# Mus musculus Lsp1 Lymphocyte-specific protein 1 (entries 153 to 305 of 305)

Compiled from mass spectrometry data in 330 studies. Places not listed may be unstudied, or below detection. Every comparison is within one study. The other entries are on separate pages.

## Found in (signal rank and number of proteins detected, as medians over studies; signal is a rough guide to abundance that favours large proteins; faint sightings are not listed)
glomerulus	rank 4700 of 7200 (2 studies, 3600 to 5700)
intestinal epithelial cells	rank 4800 of 7300 (1 study)
testis	rank 5500 of 9600 (2 studies, 5200 to 5800)
spinal cord	rank 4800 of 6900 (1 study)
thalamus	rank 5600 of 8800 (1 study)

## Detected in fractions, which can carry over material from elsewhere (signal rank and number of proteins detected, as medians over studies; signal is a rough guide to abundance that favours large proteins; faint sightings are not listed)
bone marrow, membranes	rank 78 of 8500 (1 study)
bone marrow neutrophils, neutrophil extracellular traps	rank 72 of 4600 (1 study)
bone marrow neutrophils, neutrophil extracellular traps (Mus musculus with SFTS virus)	rank 90 of 4200 (1 study)
bone marrow-derived dendritic cells, phagosomes	rank 67 of 2300 (1 study)
macrophages, ribosomes	rank 67 of 1400 (1 study)
cytotoxic T cells, culture medium	rank 66 of 1000 (1 study)
splenic dendritic cells, intracellular compartment	rank 81 of 1500 (1 study)
T-cell blasts, T-cell immunological synaptosomes	rank 160 of 3300 (1 study)
bone marrow, cytoplasm	rank 250 of 7300 (1 study)
induced regulatory T cells, cell surface	rank 180 of 2400 (1 study)
T cells, extracellular vesicles	rank 100 of 620 (1 study)
J774 macrophages, light membranes	rank 250 of 3100 (1 study)
splenic dendritic cells, plasma membrane	rank 220 of 1400 (1 study)
bone marrow-derived macrophages, culture medium	rank 290 of 1200 (1 study)
RAW264.7 cells, extracellular vesicles	rank 260 of 930 (1 study)
dental epithelium, nucleus	rank 450 of 2000 (1 study)
kidney, nuclear extract	rank 900 of 7200 (1 study)
T-cell blasts, exosomes	rank 660 of 3100 (1 study)
liver, nuclear extract	rank 970 of 6500 (1 study)
MH-S cells, extracellular vesicles	rank 800 of 4300 (1 study)
bone marrow-derived macrophages, phagosomes	rank 620 of 2100 (1 study)
small intestinal epithelial cells, membranes	rank 1200 of 6400 (1 study)
brain microvessels, microvascular fragments	rank 2400 of 9100 (1 study)

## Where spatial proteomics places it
cytosol (UniProt gives cell membrane)	RAW264.7 cells

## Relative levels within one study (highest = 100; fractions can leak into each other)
spleen 100, cerebellum 13, skeletal muscle 13, telencephalon 11, down to liver 9
thymus 100, spleen 60, lung 24
spleen 100, lung 100, bone marrow 91, small intestine 31, down to brain 5
paw skin 100, sciatic nerve 56, dorsal root ganglion 24, dorsal spinal cord 15

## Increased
high-fat diet vs normal chow diet, in aorta arch of adult male Ldlr-/- mice: quantified only in High-fat diet (n=5)
rapamycin vs no rapamycin, both with anti-IgM + anti-CD40 + IL-4, in primary B cells from mouse lymph nodes, activated in culture: 2-fold (n=3)
12 days after Trypanosoma brucei brucei infection vs before infection, in control Black mice, in blood plasma of C57BL/6 (Black) mice: 3.2-fold (n=3)
Compound 27 Elovl1 inhibitor (7 days) vs vehicle, in membrane fraction of bone marrow cells from INR leukemic mice co-cultured with bone marrow endothelial cells: 4-fold (n=3)
K3 tauopathy model vs wild type, both vehicle-treated, in left brain hemisphere (without cerebellum) of male mice: 1.3-fold (n=4)
LPS (48 h) vs unchallenged, wild type mice, in bronchoalveolar lavage fluid of mice: 2.3-fold
LPS (48 h) vs unchallenged, mannose receptor knockout mice, in bronchoalveolar lavage fluid of mice: 2.4-fold
high-fat diet vs normal chow diet, in interscapular brown adipose tissue of mice: 2.1-fold (n=4)
DSS colitis day 80 vs healthy, in decellularized extracellular matrix of colon from mice: 1.8-fold (n=5)
treated vs untreated, in distal colon of mice: 2.5-fold (n=8)
4 weeks high-fat diet then 4 weeks chow vs 8 weeks regular chow, in epididymal visceral white adipose tissue of mice: 2.8-fold (n=5)
medium from Atg7 knockout adipocytes vs medium from wild type adipocytes, both on high-fat diet, in medium conditioned for 24 h by gonadal white adipose tissue adipocytes from high-fat-diet-fed mice: 2.2-fold (n=4)
heterozygous Chchd10 mutant knock-in vs wild type, in heart tissue of mice: 2.1-fold (n=4)
day 4 neutrophils vs day 0 progenitors, control cells, in neutrophils differentiated from mouse Hoxb8 cells for 4 days vs mouse Hoxb8 cell-derived progenitors, before differentiation: 110-fold (n=3)
Kdm5b knockout pool vs wild type, in immortalized adult-derived mouse microglial (IMG) cells: 1.5-fold (n=3)
extracellular lipid IVa vs extracellular Kdo2-lipid A (1 ng/mL, 24 h), in immortalized bone-marrow-derived macrophages from mice: 1.5-fold (n=3)
unilateral ureteral obstruction vs sham operation, in kidney of adult mice: quantified only in UUO (n=5)
liver-specific Uox knockout vs control, in kidney of mice with hepatocyte-specific Uox deletion and control mice: 4.1-fold (n=6)
high-fat diet, L-NAME and chronic hypoxia vs standard chow diet, in left ventricle of adult mice: 1.8-fold (n=5)
AML1-ETO-driven vs MLL-AF9-driven leukemia, in leukemia stem cell-enriched GFP+Kit+ bone marrow cells from mice transplanted with LSK cells transduced with an oncogene: 6.7-fold (n=4)
Slc6a6 (TauT) knockout vs wild type, in Lin-negative leukemia stem cells sorted from spleens of leukemic mice: 3.2-fold (n=5)
hepatocyte-specific HyD-LIR-Venus expression (Alb-Cre) vs HyD-LIR flox/flox control without Cre, in livers of 5-week-old HyD-LIR flox/flox mice: 4.2-fold
CDAHFD vs regular chow, in liver of mice: 3.4-fold (n=6)
CCl4 vs olive oil control, in liver of male C57BL/6 mice: 1.9-fold (n=3)
hepatocyte Tsc1 knockout vs wild type, in livers of adult female mice after 24 h fasting: 1.3-fold (n=4)
hepatocyte Tsc1 knockout with RagA GTP vs wild type, in livers of adult female mice after 24 h fasting: 2.7-fold (n=4)
advanced NASH (fibrotic) vs normal, in liver of mice: 3.2-fold (n=8)
high-fat diet vs regular chow diet, 6 months, in liver of Ldlr-deficient mice: 7.3-fold (n=6)
arachidonic acid-rich ARASCO oil diet vs standard HFFC diet, in Faah S268D knock-in mice, in liver of adult mice fed a high-fat, high-fructose, high-cholesterol (HFFC) diet: 1.8-fold (n=7)
hepatocyte-specific Atg7 knockout vs control, in cytoplasmic fraction of livers from 3-month-old C57BL/6 mice: 7.6-fold
fast food-mimicking diet vs low-fat diet, both at 22 °C for 16 weeks, in liver of adult male mice: 2.2-fold (n=6)
fast food-mimicking diet vs low-fat diet, both at 22 °C for 24 weeks, in liver of adult male mice: 2.2-fold (n=6)
LPS vs saline control, in lung of adult male C57BL/6 mice: 1.9-fold (n=3)
LPS plus insulin vs saline control, in lung of adult male C57BL/6 mice: 1.6-fold (n=3)
bleomycin vs saline, in Vcan heterozygous mice, in lung tissue of mice: 1.9-fold (n=3)
32 °C vs 37 °C, both in 350 mOsm/l medium, in quiescent primary lung fibroblasts from mice, grown to confluence in culture: 1.3-fold (n=2)
cerulein-induced acute pancreatitis vs sham, in pancreas of mice: 5.1-fold (n=6)
treated vs untreated, in proximal colon of mice: 2.8-fold (n=8)
Pkp2 conditional knockout vs control, in right ventricle of mice: 1.9-fold (n=5)
high-fat diet, L-NAME and chronic hypoxia vs standard chow diet, in right ventricle of adult mice: 1.8-fold (n=4)
chronic hypoxia vs standard chow diet (normoxia), in right ventricle of adult mice: 2.6-fold (n=4)
spared nerve injury vs sham surgery, 14 days after, in sciatic nerve of 4-week-old male mice: 1.5-fold (n=6)
skin incision vs sham, in skin of mice: 5.1-fold (n=3)
imiquimod with vehicle gel vs vehicle gel only, in back skin of adult mice: 1.7-fold (n=6)
4 weeks vs 1 week of age, in spleen of C57BL/6J mice: 3.4-fold (n=10)
smooth muscle-specific LRP1 knockout vs wild type, in superior mesenteric artery of 14-week-old mice: quantified only in LRP1 knockout (n=4)
proximal tubule megalin deletion vs Cre-negative control, before cardiac arrest and CPR, in 24 h urine collections from adult LRP2(fl/fl);apoE-Cre mice: 3.6-fold (n=2)

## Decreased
LPS + IL-4 stimulation vs naive, in primary B cells from mouse lymph nodes, activated in culture: 2.3-fold (n=3)
activated vs naive, in primary B cells from mouse lymph nodes: 1.9-fold (n=3)
LPS and IL-4 (24 h) vs naive, in CD19+ B cells sorted from lymph nodes of adult C57BL/6 mice: 2.1-fold (n=3)
TLR9 ligand added vs none, in wild-type B cells stimulated with anti-IgM and anti-CD40, in splenic CD23+ B cells from mice, purified and stimulated in vitro: 1.8-fold (n=4)
TLR9 ligand added vs none, in Rock1 knockout B cells stimulated with anti-IgM and anti-CD40, in splenic CD23+ B cells from mice, purified and stimulated in vitro: 1.7-fold (n=4)
anti-CD40 + IL-4 (40 h) vs naive, in B cells purified from lymph nodes of adult C57BL/6 mice: 3.1-fold (n=3)
anti-IgM + anti-CD40 (40 h) vs naive, in B cells purified from lymph nodes of adult C57BL/6 mice: 1.7-fold (n=3)
anti-IgM + anti-CD40 + IL-4 (40 h) vs naive, in B cells purified from lymph nodes of adult C57BL/6 mice: 3.6-fold (n=3)
anti-IgM + IL-4 (40 h) vs naive, in B cells purified from lymph nodes of adult C57BL/6 mice: 3.4-fold (n=3)
chronic inflammation vs control, in CD11b-low precursors, in Ly6C-high CD11b-low monocytes (homeostatic osteoclast precursors) sorted from bone marrow of mice: 1.6-fold (n=4)
CD3/CD28 activation for 24 h vs non-stimulated, empty vector, in primary CD4+ T cells from mice transduced with an empty vector: 2-fold (n=4)
CD3/CD28 activation for 48 h vs non-stimulated, empty vector, in primary CD4+ T cells from mice transduced with an empty vector: 3.9-fold (n=4)
CD3/CD28 stimulation for 48 h vs not stimulated, Foxk1 knockout, in CD8+ T cells from wild-type mice: 2.2-fold (n=4)
neonatal vs normal-hearing adult, in cochleae of male BALB/c mice vs cochleae of adult male BALB/c mice: 8.1-fold (n=3)
oxaliplatin (25 uM, 48 h) vs vehicle, in cultured dorsal root ganglion explants of adult wild-type mice: 1.9-fold (n=4)
CYLD-deficient vs wild-type, day 4 of reprogramming, in mouse embryonic fibroblasts and early iPSC colonies during reprogramming with Yamanaka factors: 4.3-fold (n=3)
day 3 vs day 0 of reprogramming, wild-type, in mouse embryonic fibroblasts and early iPSC colonies during reprogramming with Yamanaka factors: 2.6-fold (n=3)
day 3 vs day 0 of reprogramming, CYLD-deficient, in mouse embryonic fibroblasts and early iPSC colonies during reprogramming with Yamanaka factors: 2.7-fold (n=3)
Borcs7 knockout vs vector control, in Hoxb8-derived mouse macrophages: 1.6-fold (n=8)
LPS (24 h) vs untreated, in Kdm5b knockout cells, in immortalized adult-derived mouse microglial (IMG) cells: 2.2-fold (n=3)
Pam3CSK4 (100 ng/mL, 6 h) vs untreated, in immortalized bone-marrow-derived macrophages from mice: 2.2-fold (n=3)
extracellular Kdo2-lipid A (1 ng/mL, 24 h) vs untreated, in immortalized bone-marrow-derived macrophages from mice: 1.8-fold (n=3)
transfected Kdo2-lipid A (1 ng/mL, 24 h) vs untreated, in immortalized bone-marrow-derived macrophages from mice: 1.7-fold (n=3)
Pam3CSK4 priming then transfected Kdo2-lipid A vs untreated, in immortalized bone-marrow-derived macrophages from mice: 2.6-fold (n=3)
Pam3CSK4 priming then transfected lipid IVa vs untreated, in immortalized bone-marrow-derived macrophages from mice: 2.2-fold (n=3)
Mycobacterium tuberculosis infection (MOI 5, 24 h) vs uninfected, in J774.2 mouse macrophage cells: 1.5-fold (n=3)
4 weeks vs 1 week of age, in kidney of C57BL/6J mice: 3-fold (n=10)
NPLC0393 vs no NPLC0393, both with CCl4, in liver of male C57BL/6 mice: 1.4-fold (n=3)
4 weeks vs 1 week of age, in liver of C57BL/6J mice: 2.9-fold (n=10)
MARCH1 overexpression vs control vector, in cell-surface proteins captured from mouse M1 myeloid leukemia cells: quantified only in control (n=5)
24 h activation with anti-CD3/CD28 vs resting, young mice, in naive CD4+ T cells purified from spleens of mice: 1.9-fold (n=3)
24 h 2D culture of primary hepatocytes vs whole liver, in primary hepatocytes isolated from liver of adult male C57BL/6NTac mice and 2D-cultured vs liver of adult male C57BL/6NTac mice: quantified only in Liver (n=8)
DMXAA (4 h) vs DMSO, in serum-free conditioned medium of mouse RAW264.7 macrophage cells: 1.7-fold (n=3)
Psmb7 knockout vs ROSA control knockout, both stimulated with LPS, in RAW264.7-Dox-Cas9 mouse macrophage cells with Cas9 induced by doxycycline: 1.6-fold (n=3)
zileuton vs vehicle gel, both with imiquimod, in back skin of adult mice: 1.8-fold (n=6)
cligosiban vs vehicle gel, both with imiquimod, in back skin of adult mice: 1.8-fold (n=6)
anti-IL-17RA antibody vs vehicle gel, both with imiquimod, in back skin of adult mice: 1.6-fold (n=6)
cold (5 °C) vs thermoneutral (30 °C), 3 weeks, in subcutaneous white adipose tissue of male C57BL/6J mice: 2.2-fold (n=5)
Stat3 S727 mutant vs wild type, in in vitro differentiated Th17 T cells from mouse: 1.8-fold (n=4)

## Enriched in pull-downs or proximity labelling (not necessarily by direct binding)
anti-Z-AAT immunoprecipitation in PiZ mice vs in wild-type mice, in anti-human alpha-1 antitrypsin immunoprecipitates from livers of male C57BL/6J mice: 2.5-fold (n=4)
STAT1-BirA* vs BirA*-NLS control, untreated, in streptavidin BioID pull-downs from doxycycline-induced BirA* fusion-expressing mouse RAW 264.7 macrophages: 3.3-fold (n=3)

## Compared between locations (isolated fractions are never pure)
CD11b-high vs CD11b-low precursors, both from control mice, in Mus musculus bone marrow monocytes: 1.9-fold higher (n=4)
GFP-positive interneurons vs GFP-negative cells, both from sham mice, in Mus musculus: 5.3-fold lower (n=6)
GFP-positive interneurons vs GFP-negative cells, both sham, in Mus musculus: quantified only in GFP- sham (n=6)
cTECs vs mTECs, in Mus musculus: 1.5-fold lower (n=3)
kidney vs brain, in Mus musculus: 1.4-fold higher (n=2)
kidney vs liver, ZT7, in Mus musculus nuclear extract: 3.9-fold higher (n=3)
abscess vs cortex, 4 days post infection, in Mus musculus: 11-fold higher (n=3)
abscess vs cortex, 10 days post infection, in Mus musculus: 13-fold higher (n=2)
lung vs kidney, in Mus musculus: quantified only in lung (n=3)
lung vs liver, ZT10, in Mus musculus nuclear extract: 4.3-fold lower (n=3)
sorted mast cells vs total peritoneal exudate cells, in Mus musculus: 3.8-fold lower (n=6)
preCFU-E vs preMegE, both wild type, in Mus musculus: 2.8-fold lower (n=3)
TIS vs parental cell lysate, in Mus musculus T-cell blasts: 12-fold higher (n=3)
exosomes vs parental cell lysate, in Mus musculus T-cell blasts: 2.1-fold higher (n=3)
TIS vs parental cell lysate, in Mus musculus T-cell blasts: 6.8-fold higher (n=3)

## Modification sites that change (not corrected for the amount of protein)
S168 phosphorylation (P19973): antimycin A vs untreated, both insulin-stimulated, in mouse 3T3-L1 adipocytes differentiated in culture: 2-fold higher (n=4)
S168 phosphorylation (P19973): dexamethasone vs untreated, both unstimulated, in mouse 3T3-L1 adipocytes differentiated in culture: 4.1-fold lower (n=4)
S168 phosphorylation (P19973): TNF vs untreated, both unstimulated, in mouse 3T3-L1 adipocytes differentiated in culture: 2.2-fold lower (n=4)
S168 phosphorylation (P19973): 32 °C vs 37 °C, both in 350 mOsm/l medium, in quiescent primary lung fibroblasts from mice, grown to confluence in culture: 1.7-fold higher (n=2)
S179 phosphorylation (P19973): 32 °C vs 37 °C, both in 350 mOsm/l medium, in quiescent primary lung fibroblasts from mice, grown to confluence in culture: 1.6-fold higher (n=2)
S180 phosphorylation (P19973): dexamethasone vs untreated, both insulin-stimulated, in mouse 3T3-L1 adipocytes differentiated in culture: 5-fold lower (n=4)
S180 phosphorylation (P19973): 32 °C vs 37 °C, both in 350 mOsm/l medium, in quiescent primary lung fibroblasts from mice, grown to confluence in culture: 1.7-fold higher (n=2)
S184 phosphorylation (P19973): 32 °C vs 37 °C, both in 350 mOsm/l medium, in quiescent primary lung fibroblasts from mice, grown to confluence in culture: 1.7-fold higher (n=2)
S243 phosphorylation (P19973): dexamethasone vs untreated, both insulin-stimulated, in mouse 3T3-L1 adipocytes differentiated in culture: 7.9-fold lower (n=4)
S243 phosphorylation (P19973): dexamethasone vs untreated, both unstimulated, in mouse 3T3-L1 adipocytes differentiated in culture: 8.6-fold lower (n=4)
S243 phosphorylation (P19973): K3 tauopathy transgenic vs wild type, both vehicle-treated, in brain hemispheres of mice: 1.5-fold higher (n=4)
S243 phosphorylation (P19973): 32 °C vs 37 °C, both in 350 mOsm/l medium, in quiescent primary lung fibroblasts from mice, grown to confluence in culture: 1.3-fold higher (n=2)
T166 phosphorylation (P19973): antimycin A vs untreated, both insulin-stimulated, in mouse 3T3-L1 adipocytes differentiated in culture: 2.1-fold higher (n=4)
T166 phosphorylation (P19973): dexamethasone vs untreated, both unstimulated, in mouse 3T3-L1 adipocytes differentiated in culture: 4.1-fold lower (n=4)
T166 phosphorylation (P19973): TNF vs untreated, both unstimulated, in mouse 3T3-L1 adipocytes differentiated in culture: 2.3-fold lower (n=4)
T166 phosphorylation (P19973): 32 °C vs 37 °C, both in 350 mOsm/l medium, in quiescent primary lung fibroblasts from mice, grown to confluence in culture: 1.6-fold higher (n=2)
T175 phosphorylation (P19973): 32 °C vs 37 °C, both in 350 mOsm/l medium, in quiescent primary lung fibroblasts from mice, grown to confluence in culture: 1.8-fold higher (n=2)